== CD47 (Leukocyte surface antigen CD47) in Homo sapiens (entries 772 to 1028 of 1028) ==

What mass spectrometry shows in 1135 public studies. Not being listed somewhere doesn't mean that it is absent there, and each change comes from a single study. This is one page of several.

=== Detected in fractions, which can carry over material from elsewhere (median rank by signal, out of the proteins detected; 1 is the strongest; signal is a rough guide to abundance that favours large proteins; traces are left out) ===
* engineered vascular tissue, soluble extract [rank 1200 of 8100 (1 study)]
* umbilical vein endothelial cells, mitochondria [rank 710 of 2900 (1 study)]
* lung adenocarcinoma cell lines, membranes [rank 630 of 2200 (1 study)]
* PANC-1 cells, extracellular vesicles [rank 680 of 2500 (1 study)]
* myoblasts, membranes [rank 740 of 3000 (1 study)]
* cerebral cortex, microvessels [rank 1100 of 6100 (1 study)]
* ASC52telo cells, extracellular vesicles [rank 860 of 3700 (1 study)]
* HEK293T cells, microsomes [rank 1200 of 6400 (1 study)]
* MDA-MB-231 cells, membranes [rank 1000 of 4300 (1 study)]
* IMR-90 cells, insoluble fraction [rank 1400 of 7300 (1 study)]
* Kelly cells, plasma membrane [rank 940 of 3400 (1 study)]
* BLaER1 cells, chromatin [rank 1100 of 4800 (1 study)]
* A549 cells, early endosomes (Homo sapiens with Influenza A virus) [rank 1500 of 7400 (1 study)]
* K562 cells, lysosomes [rank 1000 of 3700 (1 study)]
* foreskin fibroblasts, cytoplasm [rank 1400 of 5900 (1 study)]
* spinal cord, synaptoneurosomes [rank 1400 of 5500 (1 study)]

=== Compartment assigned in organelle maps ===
* plasma membrane [U2OS cells, Flp-In 293 cells, MRC-5 cells, fibroblasts, HFFF2 cells, NCI-H322 cells, U251 cells, HEK293 cells, iNeurons, CFBE41o- cells, A549 cells]

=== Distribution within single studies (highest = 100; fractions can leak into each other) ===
* upper aerodigestive tract cancer cell lines 100, ovary cancer cell lines 64, central nervous system cancer cell lines 52, stomach cancer cell lines 52, down to bone cancer cell lines 21
* hCMEC/D3 cells plasma membrane 100, HBMEC/ciB cells plasma membrane 59, hCMEC/D3 cells crude membranes 48, HBMEC/ciB cells crude membranes 33
* HCC70 cells 100, BT-549 cells 88, HCC1187 cells 78, HCC1954 cells 64, down to SK-BR-3 cells 38
* SUM149PT cells 100, MCF7 cells 93, MDA-MB-157 cells 73, T47D cells 64, down to HCC1419 cells 31
* MDA-MB-231 cells 100, BT-549 cells 96, MDA-MB-468 cells 77, HCC1937 cells 66, down to MDA-MB-453 cells 39
* Kupffer cells 100, hepatic stellate cells 45, liver sinusoidal endothelial cells 33, hepatocytes 10
* foreskin fibroblasts 100, embryoid bodies 51, induced pluripotent stem cells 33
* HT-29 cells 100, RKO cells 95, induced pluripotent stem cells 36
* foreskin fibroblasts 100, embryoid bodies 66, embryonic stem cells 39
* foreskin fibroblasts 100, embryoid bodies 72, embryonic stem cells 36
* REH cells cell surface 100, SUP-B15 cells cell surface 74, KOPN-8 cells cell surface 63, TOM-1 cells cell surface 58, down to EBV B lymphoblastoid cells cell surface 21
* SET-2 cells 100, HEL92.1.7 cells 88, SD-1 cells 72, Mono-Mac-6 cells 72, down to RS4;11 cells 11
* SK-MEL-3 cells 100, RPMI-7951 cells 68, SH-4 cells 62, G-361 cells 38, down to A375 cells 33
* RPMI-8402 cells 100, CCRF-CEM cells 76, COG-LL-394h cells 68, COG-LL-355h cells 55, down to RCH-ACV cells 24
* KYSE-270 cells 100, SU.86.86 cells 75, TT cells 48, COR-L24 cells 41
* foreskin fibroblasts 100
* fractions of trophectoderm stem cells: extracellular vesicles 100, nanovesicles 20, whole 9
* Jurkat cells 100, CAL-33 cells 45, SK-N-AS cells 42, HEK293T cells 16
* stromal vascular fraction 100, white adipose tissue 74, adipocytes 39
* RPE1 cells 100, HEK293T cells 80, HCT116 cells 53, U2OS cells 45
* SNU-387 cells 100, PH5CH hepatocytes 38, Hep3B cells 38, SNU-182 cells 33, down to PLC/PRF/5 cells 2
* Jurkat cells 100, A431 cells 70, MCF7 cells 48, LPS141 cells 44, down to NCI-H2030 cells 16
* SW1990 cells 100, PANC-1 cells 65, Panc 10.05 cells 65, HPAC cells 63, down to AsPC-1 cells 45
* SNU-387 cells 100, PH5CH-LTm cells 76, PH5CM-LTb1 cells 68, PH5CH cells 39, down to PLC/PRF/5 cells 2
* NCI-H1975 cells culture medium 100, NCI-H1437 cells culture medium 57, NCI-H23 cells culture medium 23
* GIN28 cells 100, GIN31 cells 100, GIN8 cells 98, astrocytes 43
* GIN28 cells membranes 100, GIN8 cells membranes 73, GIN31 cells membranes 39, astrocytes membranes 24
* NIH:OVCAR-3 cells 100, OVSAHO cells 26, KURAMOCHI cells 25, CaOV3 cells 16, down to A2780 cells 2
* fractions of neural stem cells: nucleus 100, whole 50, cytosol 40
* BT-549 cells 100, MDA-MB-231 cells 68, MCF10A cells 35
* fractions of HEK293T cells: REEP5-positive ER membrane vesicles 100, microsomes 73, whole 26
* fractions of HEK293T cells: SEC61b-positive ER membrane vesicles 100, microsomes 100, whole 56
* fractions of MDA-MB-231 cells: motile vesicles 100, large extracellular vesicles 80, blebbisomes 43, small extracellular vesicles 32

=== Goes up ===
* human 1BR3-hTERT immortalized fibroblasts; 6 Gy irradiation (48 h) vs untreated, in PBRM1 knockout cells: 1.5x (n=2)
* human A375 melanoma cells; CR-1-31-B (10 nM, 36 h) vs DMSO: 2.7x (n=4)
* human A549 lung carcinoma cells (lysate); actinomycin D + nutlin-3a vs untreated: 2.5x (n=3)
* extracellular vesicles isolated from human amniotic fluid; term vs second trimester gestation: 2.1x (n=6)
* chromatin fraction of human BLaER1 cells; 24 h after induction vs uninduced, both DMSO vehicle: 1.6x (n=3)
* cultured human brain endothelial cells; interferon gamma vs untreated: 1.7x (n=3)
* human BT-549 breast cancer cells vs human MCF-10A breast epithelial cells; BT-549 triple-negative breast cancer cells vs non-tumorigenic MCF-10A cells: 2.9x (n=9)
* human Calu-3 lung adenocarcinoma cells; ancestral SARS-CoV-2 (7 days) vs not infected: 1.3x (n=3)
* human Calu-3 lung adenocarcinoma cells; alpha variant SARS-CoV-2 (7 days) vs not infected: 1.6x (n=3)
* chronically stimulated human primary CD8+ T cells expanded in culture; TWS119 (7 µmol/L) vs DMSO: 1.6x (n=3)
* human cerebral organoids derived from stem cells; day 43 vs day 0 of differentiation: 1.5x (n=4)
* human cerebral organoids derived from stem cells; day 70 vs day 0 of differentiation: 1.6x (n=4)
* human cerebral organoids derived from stem cells; day 120 vs day 0 of differentiation: 1.8x (n=4)
* cultured human cells; STM METTL3 inhibitor vs DMSO: 1.5x (n=4)
* extracellular matrix purified from cultured human dermal fibroblasts with inducible shRNA, treated with sorbitol; doxycycline-induced anti-PRSS35 shRNA vs anti-PRSS35 shRNA without doxycycline (DMSO): 1.9x (n=3)
* human neural stem cells differentiated in culture for 14 days vs human neural stem cells in culture; 14 days of differentiation (PBS) vs undifferentiated: 1.9x (n=3)
* embryoid bodies differentiated from human hi12 iPSCs vs human hi12 induced pluripotent stem cells; embryoid bodies vs iPSCs: 1.5x (n=3)
* embryoid bodies differentiated from human H9 embryonic stem cells vs human H9 embryonic stem cells; embryoid body differentiation vs undifferentiated stem cells: 1.5x (n=3)
* embryoid bodies differentiated from human HS980 embryonic stem cells vs human HS980 embryonic stem cells; embryoid body differentiation vs undifferentiated stem cells: 1.9x (n=3)
* human EW-7 Ewing sarcoma cells with doxycycline-inducible EWSR1-FLI1 shRNA; doxycycline-induced EWSR1-FLI1 knockdown vs untreated: 1.7x (n=3)
* laser-microdissected epithelial cells from human fallopian tube lesions and high-grade serous carcinoma; invasive carcinoma vs FOXJ1-negative epithelium: 1.6x (n=6)
* human gingival fibroblasts cultured in vitro; HSV-1 infection 48 h vs 0 h: 1.6x (n=3)
* human gingival fibroblasts cultured in vitro; HSV-1 infection 72 h vs 0 h: 1.8x (n=3)
* conditioned medium of patient-derived human glioblastoma cell lines MGG4, MGG6 and MGG8; differentiated glioma cells vs glioma stem-like cells: quantified only in differentiated cells (n=3)
* human HaCaT keratinocyte cell pellets; IL-1β vs vehicle control: 1.6x (n=5)
* human HAP1 wild-type cells; IFNγ vs untreated: 1.5x (n=3)
* human HEK293 Flp-In T-REx cells; ATP5MG-tFT expression vs no fusion protein: 3.4x (n=4)
* human HEK293 Flp-In T-REx cells; ATP5MG-tFT vs ILE-Deg-tFT expression: 1.6x (n=4)
* human HEK293T cells; cysteine-free medium vs complete medium (24 h): 1.8x (n=4)
* lysosomes purified from human HEK293T cells; LYSET knockout vs wild type: 1.6x (n=3)
* CD34-positive hematopoietic stem cells from mobilized peripheral blood of healthy donors, expanded in vitro; 14 days on 3D PDMS scaffolds vs day 0: 1.8x (n=4)
* human HMC3 microglial cells; narciclasine (24 h) vs DMSO: 1.6x (n=3)
* human HMC3 microglial cells; Torin2 (24 h) vs DMSO: 3.2x (n=3)
* human HT-1080 fibrosarcoma cells; RSL3 vs vehicle (DMSO): 1.3x (n=3)
* human HT-29 colorectal adenocarcinoma cells; 50 µM mitragynine (24 h) vs DMSO vehicle: 1.6x (n=5)
* human hiPSC-derived Ngn2-induced neurons vs human hiPSCs; Ngn2-induced neurons (18 days) vs hiPSCs: 27x (n=2)
* H9 human embryonic stem cells differentiating into induced neurons by NGN2 induction; day 2 vs day 0 of neuronal differentiation: 1.8x (n=2)
* H9 human embryonic stem cells differentiating into induced neurons by NGN2 induction; day 4 vs day 0 of neuronal differentiation: 1.9x (n=2)
* H9 human embryonic stem cells differentiating into induced neurons by NGN2 induction; day 6 vs day 0 of neuronal differentiation: 3.4x (n=2)
* H9 human embryonic stem cells differentiating into induced neurons by NGN2 induction; day 8 vs day 0 of neuronal differentiation: 5.6x (n=2)
* H9 human embryonic stem cells differentiating into induced neurons by NGN2 induction; day 10 vs day 0 of neuronal differentiation: 7.9x (n=2)
* human iPSC-derived cells carrying doxycycline-inducible NGN2, cultured feeder-free; day 7 of neuronal induction vs undifferentiated iPSCs: 13x (n=3)
* human iPSC-derived cells carrying doxycycline-inducible NGN2, cultured feeder-free; day 14 of neuronal induction vs undifferentiated iPSCs: 15x (n=3)
* human iPSC-derived cardiomyocytes; day 60 vs day 5 of maturation, wild type: 10x (n=3)
* human induced pluripotent stem cells differentiated into keratinocytes in culture; day 17 of differentiation vs day 0: 2.3x (n=5)
* human KOLF2.1J iPSCs differentiated into neurons in culture; day 7 of neuronal differentiation vs undifferentiated iPSCs: quantified only in day 7 (n=5)
* human KOLF2.1J iPSCs differentiated into neurons in culture; day 10 of neuronal differentiation vs undifferentiated iPSCs: quantified only in day 10 (n=5)
* human KOLF2.1J iPSCs differentiated into neurons in culture; day 14 of neuronal differentiation vs undifferentiated iPSCs: quantified only in day 14 (n=5)
* human KOLF2.1J iPSCs differentiated into neurons in culture; day 21 of neuronal differentiation vs undifferentiated iPSCs: quantified only in day 21 (n=5)
* human KOLF2.1J iPSCs differentiated into neurons in culture; day 28 of neuronal differentiation vs undifferentiated iPSCs: quantified only in day 28 (n=5)
* human NGN3-inducible iPSC-derived neurons (NGN3m line) differentiated in culture; day 5 vs day 0 of doxycycline-induced NGN3 differentiation: quantified only in Day 5 (n=3)
* human NGN3-inducible iPSC-derived neurons (NGN3m line) differentiated in culture; day 5 vs day 3 of doxycycline-induced NGN3 differentiation: 12x (n=3)
* human Ff-I01 iPSCs differentiated into hepatocyte-like cells in 2D culture; day 17 of differentiation vs day 0 iPSCs: 2.3x (n=2)
* human Ff-I01 iPSCs differentiated into hepatocyte-like cells in 2D culture; day 21 of differentiation vs day 0 iPSCs: 1.9x (n=3)
* lysosomes isolated by Lyso-IP from human K562 CRISPRi cells (total lysosomal extract); MYLIP knockdown vs non-targeting control: 1.5x (n=3)
* monocyte-derived myeloid cells from healthy human blood donors vs monocytes from healthy human blood donors; M1 macrophages vs monocytes: 2x (n=3)
* human MDA-MB-231 breast cancer cells; palbociclib (7 days) vs DMSO, in serum-containing medium: 2.1x (n=2)
* human MDA-MB-231 breast cancer cells; palbociclib (7 days) vs DMSO, serum-free medium for the last 24 h: 2.1x (n=3)
* human MDA-MB-231 breast cancer cells vs human MCF-10A breast epithelial cells; MDA-MB-231 triple-negative breast cancer cells vs non-tumorigenic MCF-10A cells: 1.9x (n=9)
* human iPSC-derived patterned motor neurons; differentiation time point 10 vs time point 1: 11x (n=2)
* primary human myotubes differentiated in culture from skeletal muscle myoblasts in serum-free medium; IGF1 supplementation vs none, day 3 of differentiation: 1.7x (n=4)
* primary human myotubes differentiated in culture from skeletal muscle myoblasts in serum-free medium; IGF1 supplementation vs none, day 10 of differentiation: 1.5x (n=4)
* primary human myotubes differentiated in culture from skeletal muscle myoblasts in serum-free medium; day 10 vs day 1 of differentiation, without IGF1: 1.6x (n=4)
* primary human myotubes differentiated in culture from skeletal muscle myoblasts in serum-free medium; day 10 vs day 1 of differentiation, with IGF1: 2.2x (n=4)
* human NCI-H1944 lung adenocarcinoma cells; IFN-γ (24 h) vs no IFN-γ, both with negative control siRNA: 1.5x (n=3)
* human NCI-H1944 lung adenocarcinoma cells; IFN-γ (48 h) vs no IFN-γ, both with negative control siRNA: 1.7x (n=3)
* human NCI-H1944 lung adenocarcinoma cells; IFN-γ (24 h) vs no IFN-γ, both with PTP4A1 siRNA: 1.7x (n=3)
* human NCI-H1944 lung adenocarcinoma cells; IFN-γ (48 h) vs no IFN-γ, both with PTP4A1 siRNA: 1.8x (n=3)
* human NCI-H510 small cell lung cancer cells with doxycycline-inducible ONECUT2; ONECUT2 induction with doxycycline vs uninduced: 2.5x (n=4)
* human NCI-H660 cells; compound T (48 h) vs DMSO: 2.3x (n=3)
* human OE33 oesophageal adenocarcinoma cells; radioresistant OE33R vs parental radiosensitive OE33P: 1.8x (n=4)
* human pancreatic ductal adenocarcinoma cells; sotorasib (5 days) vs DMSO: 1.9x (n=3)
* pancreatic cells differentiated in vitro from human embryonic stem cell line HUES8; day 59 duct-like organoids vs day 13 pancreatic progenitors: 1.4x (n=3)
* human PaTu-8902 pancreatic cancer cells; 500 nM brequinar (7 days) vs DMSO: 1.9x (n=3)
* human PaTu-8902 pancreatic cancer cells; 5 uM brequinar (7 days) vs DMSO: 2.2x (n=3)
* human PaTu-8988T pancreatic cancer cells; 5 uM brequinar (24 h) vs DMSO: 1.4x (n=3)
* human PC3 prostate cancer cells vs human RWPE-1 benign prostate epithelial cells; PC3 prostate cancer cells vs benign RWPE-1 cells, both in MEM: 2.2x (n=3)
* single human PC3 prostate cancer cells; cisplatin-induced drug-resistant cells vs parental: 2x (n=72)
* human ReNcell neural stem cells differentiated into neurons; day 8 vs day 0 of neuronal induction, 2D culture: 1.9x (n=2)
* human ReNcell neural stem cells differentiated into neurons; day 18 vs day 0 of neuronal induction, 2D culture: 1.8x (n=2)
* human ReNcell neural stem cells differentiated into neurons; day 8 vs day 0 of neuronal induction, 3D culture: 1.5x (n=2)
* human ReNcell neural stem cells differentiated into neurons; day 18 vs day 0 of neuronal induction, 3D culture: 1.6x (n=2)
* in vitro differentiated human SGBS adipocytes; 10 µM TBBPA vs DMSO (8 days): 1.9x (n=4)
* human SH-SY5Y neuroblastoma cells; retinoic acid (7 days) vs vehicle: quantified only in RA 7 d (n=3)
* human SH-SY5Y neuroblastoma cells; heterozygous USP7 knockout vs wild type, undifferentiated: 2.2x (n=3)
* human SH-SY5Y neuroblastoma cells; FT671 vs DMSO, undifferentiated: 1.9x (n=3)
* human SH-SY5Y neuroblastoma cells; retinoic acid in 10% FBS for 6 days vs undifferentiated: 1.9x (n=3)
* human SH-SY5Y neuroblastoma cells; retinoic acid in 3% FBS for 6 days vs undifferentiated: 2x (n=3)
* human SH-SY5Y neuroblastoma cells; differentiation for 10 days vs undifferentiated, wild type: 2.3x (n=3)
* full-thickness skin biopsies from leg wounds of healthy older adults; 2 days after wounding vs 1 day after wounding: 1.9x (n=14)
* human SNU-C5 colorectal cancer cells; IFNγ priming vs no priming, both infected with EPEC-0 for 2 h: 1.4x (n=2)
* human SNU-C5 colorectal cancer cells; IFNγ priming vs no priming, both infected with EPEC-1 for 2 h: 1.4x (n=2)
* sonicate fluid from arthroplasty components removed at revision surgery from people; periprosthetic joint infection vs non-infectious arthroplasty failure: 2.8x (n=24)
* postoperative abdominal drain fluid from patients after pancreatic surgery; postoperative leakage vs no leakage, day 1 after surgery: 2.1x (n=14)
* human SW1222 colorectal cancer cells; hypoxia vs normoxia, both at pH 7.4: 1.6x (n=3)
* intact dorsal forebrain-enriched telencephalic organoids grown from human H9 embryonic stem cells; day 90 vs day 60: 1.3x (n=3)
* human THP-1 leukemia cells; ERAP1 inhibitor compound 3 (10 µM, 6 days) vs DMSO control: 1.7x (n=3)
* PMA-differentiated human THP-1 macrophages; MVA infection (12 h) vs mock-infected (12 h): 1.4x (n=2)
* PMA-differentiated human THP-1 macrophages; MVA infection with cytosine arabinoside (12 h) vs mock-infected (12 h): 1.4x (n=2)
* PMA-differentiated human THP-1 macrophages; M1-like polarization (IFN-gamma + LPS) vs M0 macrophages: 1.6x (n=3)
* tissue-engineered human veins; reconditioning with whole blood vs decellularized: 4.9x (n=15)
* human WI-38 fibroblast cells; aging vs control: 2.5x

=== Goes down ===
* human 22Rv1 prostate cancer cells vs human RWPE-1 benign prostate epithelial cells; 22Rv1 prostate cancer cells vs benign RWPE-1 cells, both in MEM: 1.5x (n=3)
* surgically resected breast tissue from patients with triple-negative breast cancer; triple-negative breast tumor vs matched adjacent non-tumor tissue: 2.8x (n=9)
* brain microvessels isolated from post-mortem human cortex; development group (neonates and infants) vs children and adults: 1.9x (n=10)
* colon tissue of patients with metastatic colorectal cancer; primary colorectal carcinoma vs normal adjacent mucosa: 2.4x (n=4)
* human HEK293T cells; MARCHF6 knockout vs non-targeting control: 1.6x (n=3)
* human Hep3B hepatoma cells with endogenous PNPLA3 (HiBiT-tagged); PNPLA3-I148M vs wild-type PNPLA3, both treated with oleic acid for 16 h: 1.3x (n=8)
* hepatic progenitor cells (day 9 of differentiation) derived from human embryonic stem cells; HNF4A SUMO consensus motif mutant (K365R, D367A) vs wild type, at day 9: quantified only in Day 9 WT (n=4)
* human HFF-1 foreskin fibroblasts; HCMV infection (72 h) vs mock, in wild-type cells: 1.6x (n=4)
* human induced pluripotent stem cells 201B7 vs human dermal fibroblasts HDF1388 in culture; iPSC 201B7 vs parental dermal fibroblasts: 12x (n=3)
* infrarenal abdominal aorta tissue from human adults; aneurysm tissue without thrombus vs control aorta: 1.5x (n=5)
* human induced pluripotent stem cells differentiated into keratinocytes in culture; passage 0 vs day 17 of differentiation: 1.6x (n=5)
* human Ff-I01 iPSCs differentiated into hepatocyte-like cells in 2D culture; day 4 of differentiation vs day 0 iPSCs: 1.9x (n=2)
* human Ff-I01 iPSCs differentiated into hepatocyte-like cells in 2D culture; day 7 of differentiation vs day 0 iPSCs: 1.5x (n=3)
* lysosomes isolated by Lyso-IP from human K562 CRISPRi cells (total lysosomal extract); ATP6V1E1 knockdown vs non-targeting control: 1.6x (n=3)
* fresh-frozen tumour tissue from patients with liver or bile duct cancers; hepatocellular carcinoma vs intrahepatic cholangiocarcinoma on normal liver: 3.1x (n=6)
* human LNCaP cells grown in charcoal-stripped serum medium; 10 nM R1881 vs ethanol vehicle: 1.7x (n=3)
* lung tissue of non-small cell lung cancer patients; lung tumor vs normal tumor-adjacent tissue: 2.1x (n=25)
* soluble protein fraction of human lung tissue; idiopathic pulmonary fibrosis vs non-ILD control: 1.9x (n=5)
* early-stage non-small cell lung cancer tumours; large cell neuroendocrine carcinoma vs adenocarcinoma: 1.4x (n=10)
* human MCF7 breast cancer cells; long-term estrogen-deprived (LTED) vs parental, both serum-starved and unstimulated: 2.1x (n=3)
* human MCF7 breast cancer cells; long-term estrogen-deprived (LTED) cells in their own estrogen-free medium vs parental cells in normal medium: 1.6x (n=3)
* human MCF7 breast cancer cells; tamoxifen-resistant (TAMR) cells with 4-hydroxytamoxifen vs parental cells in normal medium: 2x (n=3)
* human MCF7 breast cancer cells; long-term estrogen deprivation vs parental regular medium: 2.1x (n=3)
* WHO grade I meningioma tumour tissue from patients; formalin-fixed paraffin-embedded vs fresh frozen preservation: 1.7x (n=8)
* monocyte-derived myeloid cells from healthy human blood donors; CAF-induced MDSC vs immature dendritic cells: 2.4x (n=3)
* human N/TERT keratinocytes grown on fibronectin-coated dishes for 96 h; HPV8 E7 expression vs empty vector: quantified only in Empty vector (n=6)
* human induced pluripotent stem cell-derived retinal pigment epithelium monolayers; 12 h after enzymatic dissociation vs undissociated monolayer: 1.3x (n=3)
* human induced pluripotent stem cell-derived retinal pigment epithelium monolayers; 48 h after enzymatic dissociation vs undissociated monolayer: 1.3x (n=3)
* in vitro differentiated human SGBS adipocytes; rosiglitazone vs DMSO (8 days): 1.7x (n=3)
* sputum of adults and adolescents; primary ciliary dyskinesia vs cystic fibrosis before therapy: 1.8x (n=29)
* in vitro stimulated primary human T cells; chronic vs acute stimulation at day 6: 2.1x (n=3)
* in vitro stimulated primary human T cells; chronic vs acute stimulation at day 8: 2.4x (n=3)
* laser-microdissected grey matter of temporal cortex from human post-mortem brain; semantic dementia vs non-demented controls: 1.6x (n=22)
* PMA-differentiated human THP-1 macrophages vs human THP-1 cells; PMA-differentiated M0 macrophages vs undifferentiated THP-1 monocytes: 1.6x (n=3)
* urine of people in living kidney transplantation; recipients 4 weeks after transplantation vs donors before transplantation: 2x (n=23)
* human WERI-RB1 retinoblastoma cells; etoposide-resistant WERI-ETOR vs parental WERI-RB1: 2.2x (n=5)

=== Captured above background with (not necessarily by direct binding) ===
* streptavidin pull-downs of surface proximity-biotinylated proteins from human BLM melanoma cells; anti-PD-L1 proximity biotinylation pull-down vs IgG1 isotype control: 6.4x (n=3)
* anti-HA pull-downs from human glioblastoma cells; CD47 pull-down vs control vector: quantified only in CD47 full length (n=3)
* anti-HA pull-downs from human glioblastoma cells; CD47 delta TM pull-down vs control vector: quantified only in CD47 delta TM (n=4)
* anti-HA pull-downs from human HEK293 cells; P44L HA-N-MYC pull-down vs control pull-down: quantified only in P44L N-MYC (n=2)
* GFP-Trap pull-downs from human HEK293 cells overexpressing EGFP-tagged constructs; EGFP-MAST1 truncation mast27 pull-down vs EGFP alone: quantified only in MAST1 trunc 27 (n=3)
* GFP-Trap pull-downs from human HEK293 cells overexpressing EGFP-tagged constructs; EGFP-MAST1 truncation mast116 pull-down vs EGFP alone: quantified only in MAST1 trunc 116 (n=3)
* GFP-Trap pull-downs from human HEK293 cells overexpressing EGFP-tagged constructs; EGFP-MAST1 truncation mast168 pull-down vs EGFP alone: quantified only in MAST1 trunc 168 (n=3)
* lysosome immunoprecipitations from human 293T cells expressing tagged TMEM192; TMEM192-3xHA vs TMEM192-2xFLAG IP, in TECPR2 mutant cells: 3.3x (n=4)
* cell surface of human 293T cells; biotinylated glycoproteins vs non-biotinylated background, parental cells: 55x (n=4)
* anti-FLAG pull-downs from human HEK293T cells co-expressing PLD3 and FICD; PLD3-FLAG pull-down vs untagged PLD3 control: quantified only in PLD3-FLAG bait (n=3)
* streptavidin pull-downs of newly synthesized extracellular matrix proteins from human NCI-H358 lung carcinoma cell tumoroids; Ac4GalNAz-labelled pull-down vs vehicle (DMSO) pull-down: 2.7x (n=4)
* streptavidin pull-downs from human cells with doxycycline-induced NRAS Q61R expression after 14 days of senescence induction; 673A-Ald probe pull-down vs DMSO no-probe control: 7.9x (n=4)
* streptavidin pull-downs from patient-derived glioblastoma culture U3047MG; endocytosed biotinylated capture vs control capture, hypoxia: 3.9x (n=3)
* streptavidin pull-downs from patient-derived glioblastoma culture U3017MG; surface-biotinylated capture vs control capture, hypoxia: 29x (n=3)
* streptavidin pull-downs from patient-derived glioblastoma culture U3017MG; endocytosed biotinylated capture vs control capture, hypoxia: 11x (n=3)
* KMT2A-rearranged B-cell precursor acute lymphoblastic leukemia patient-derived xenograft cells isolated from spleens of NSG mice; surface biotinylation pull-down vs non-biotinylated control: quantified only in Biotinylated (n=11)
* biotin-azide Neutravidin pull-downs of photo-crosslinked probe-labelled proteins from human SJSA-1 cells; OB-b3 probe (1 µM) vs null probe (20 µM): quantified only in OB-b3 probe (n=4)
* biotin-azide Neutravidin pull-downs of photo-crosslinked probe-labelled proteins from human SJSA-1 cells; OP-1 probe (10 µM) vs null probe (20 µM): quantified only in OP-1 probe (n=4)
* biotin-azide Neutravidin pull-downs of photo-crosslinked probe-labelled proteins from human SJSA-1 cells; PP-2 probe (5 µM) vs null probe (20 µM): quantified only in PP-2 probe (n=4)
* NeutrAvidin pull-downs from polarized human T84 cell monolayers on transwell inserts; basolateral biotinylated pull-down vs non-biotinylated background: 21x (n=4)
* streptavidin pull-downs from human U87MG glioma cells; surface-biotinylated capture vs control capture, normoxia: quantified only in Surface normoxia (n=3)

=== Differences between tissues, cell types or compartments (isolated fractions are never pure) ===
* Homo sapiens; embryonal carcinoma cells vs foreskin fibroblasts: quantified only in Fibroblasts (n=3)
* Homo sapiens A549 cells; late vs early endosomes, infected without amphotericin B: 2x higher (n=3)
* Homo sapiens; primary adipocytes vs stromal vascular fraction: 2.6x lower (n=7)
* extracellular vesicles isolated by density gradient from postmortem brain tissue of individuals with Alzheimer's disease; density fraction 4 (endo-lysosomal-enriched EVs) vs fraction 1 (plasma membrane-enriched EVs): 1.9x lower (n=8)
* archival FFPE triple-negative breast cancer tissue, laser-microdissected cellular neighborhoods; immune-enriched vs tumor-enriched cellular neighborhood: 1.8x higher (n=4)
* small extracellular vesicles from human cardiac progenitor cell cultures, SEC-separated; P1 vs P2 subpopulation: 1.8x higher (n=4)
* Homo sapiens CD4+ T cells; membrane/organelle fraction vs cytosol, resting cells: 3.6x higher (n=3)
* cortical brain tissue of healthy adult humans; isolated cerebral vessels vs bulk cortical tissue: 5.1x lower (n=4)
* Homo sapiens; cultured fibroblasts vs cultured keratinocytes: 2.9x lower (n=5)
* Homo sapiens; embryonic stem cells vs foreskin fibroblasts: quantified only in Fibroblasts (n=3)
* Homo sapiens; fibroblasts vs iPSCs: 3x higher (n=3)
* Homo sapiens; foreskin fibroblasts vs H9 embryonic stem cells: 2.4x higher (n=3)
* Homo sapiens; foreskin fibroblasts vs HS980 embryonic stem cells: 2.6x higher (n=3)
* Homo sapiens foreskin fibroblasts; nuclear vs cytoplasmic fraction, mock-infected: 2.7x higher (n=3)
* Homo sapiens HBMEC/ciB cells; plasma membrane vs crude membrane in HBMEC/ciB cells: 1.7x higher (n=3)
* Homo sapiens plasma membrane; HBMEC/ciB vs hCMEC/D3 plasma membrane: 1.6x lower (n=3)
* Homo sapiens hCMEC/D3 cells; plasma membrane vs crude membrane in hCMEC/D3 cells: 2x higher (n=3)
* Homo sapiens; immortalized HCMEC/D3 cells vs primary HBMVEC: 1.6x lower (n=3)
* Homo sapiens; HCT116 vs HCT15 cells, both with BSA vehicle: 1.7x lower (n=6)
* human HEK293T cells expressing cleavable epitope-tagged REEP5; microsomes vs cell lysate: 2.4x higher (n=3)
* human HEK293T cells expressing cleavable epitope-tagged SEC61b; microsomes vs cell lysate: 1.7x higher (n=3)
* Homo sapiens; hepatic stellate cells vs hepatocytes: 4.6x higher (n=3)
* Homo sapiens; HepG2 cells vs PH5CH hepatocytes: 16x lower (n=3)
* Homo sapiens; HLE cells vs PH5CH hepatocytes: 1.7x lower (n=3)
* Homo sapiens; HT-29 cells vs iPSCs: 2.8x higher (n=3)
* Homo sapiens; HUVECs vs iPSCs: 1.7x higher (n=3)
* Homo sapiens; KURAMOCHI vs NIHOVCAR3 cells: 4x lower (n=6)
* Homo sapiens; KURAMOCHI vs CAOV3 cells: 1.5x higher (n=6)
* Homo sapiens; liver sinusoidal endothelial cells vs hepatocytes: 2.5x higher (n=3)
* extracellular vesicles from human MDA-MB-231 breast cancer cells; MoVes vs small EVs: 3.2x higher (n=3)
* Homo sapiens extracellular vesicles; MDA-MB-453 exosomes vs MCF7 exosomes: 22x lower (n=4)
* Homo sapiens; monocytes vs CD8+ T cells: 1.9x lower (n=4)
* human neural stem cells; nucleus vs whole cell input: 1.7x higher (n=4)
* human neural stem cells; nucleus vs cytosol: 2.5x higher (n=4)
* Homo sapiens; hSYN1::dTomato+ neurons vs SOX2::EGFP+ progenitors at day 40: 1.6x lower (n=3)
* Homo sapiens; hSYN1::dTomato+ neurons vs SOX2::EGFP+ progenitors at day 60: 1.4x lower (n=3)
* Homo sapiens; RKO cells vs iPSCs: 2.6x higher (n=3)
* Homo sapiens; SCC-25 cells vs HSC-6 cells: 3.1x higher (n=3)
* Homo sapiens; skull vs pelvis: 1.9x higher (n=15)
* human SW480 colorectal cancer cells; small extracellular vesicles vs cell lysate: quantified only in SW480 sEV (n=3)
* human SW480 colorectal cancer cells; small membrane-bound remnants vs cell lysate: quantified only in SW480 sMB-R (n=3)
* human SW620 colorectal cancer cells; small extracellular vesicles vs cell lysate: quantified only in SW620 sEV (n=3)
* human SW620 colorectal cancer cells; large extracellular vesicles vs cell lysate: quantified only in SW620 lEV (n=3)
* Homo sapiens; fibroblast-like synoviocytes vs mesenchymal stromal cells: 3x higher (n=5)
* Homo sapiens trophectoderm stem cells; extracellular vesicles vs whole cell lysate: 12x higher (n=6)

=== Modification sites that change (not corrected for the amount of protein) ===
* S316 phosphorylation (Q08722): human DLD-1 cells; 10% serum (10 min) vs untreated: 1.5x lower (n=4)
* S316 phosphorylation (Q08722): human pluripotent stem cells differentiating into cerebral organoids; 4 days vs 0 min of differentiation: 2.9x higher (n=4)
* S316 phosphorylation (Q08722): human pluripotent stem cells differentiating into cerebral organoids; 8 days vs 0 min of differentiation: 4.9x higher (n=4)